== rnd, Ribonuclease D in Pseudomonas aeruginosa ==

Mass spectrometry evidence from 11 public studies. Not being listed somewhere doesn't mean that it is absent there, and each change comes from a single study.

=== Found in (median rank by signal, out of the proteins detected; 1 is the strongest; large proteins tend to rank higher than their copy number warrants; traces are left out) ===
* cultured cells (Pseudomonas aeruginosa with Pseudomonas phage WCHPA-P1)	no. 1200 of 3400 (1 study)
* cultured cells	no. 1300 of 3300 (9 studies, middle half 1200 to 1400)
* cultured cells (Pseudomonas aeruginosa with Pseudomonas phage phiKZ)	no. 1500 of 3000 (2 studies, 1300 to 1700)
* intracellular in epithelial cells (Pseudomonas aeruginosa with Homo sapiens)	no. 2400 of 4200 (1 study)

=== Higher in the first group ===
* Pseudomonas aeruginosa UCBPP-PA14 cells in MOPS minimal medium | nutrient-replete growth vs 48 h nitrogen starvation | 1.9-fold (n=4)

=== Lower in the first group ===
* Pseudomonas aeruginosa clinical isolate LESB58 grown in cation-adjusted Mueller-Hinton broth | hydrogen peroxide (2 h) vs untreated 2 h control | 1.6-fold (n=4)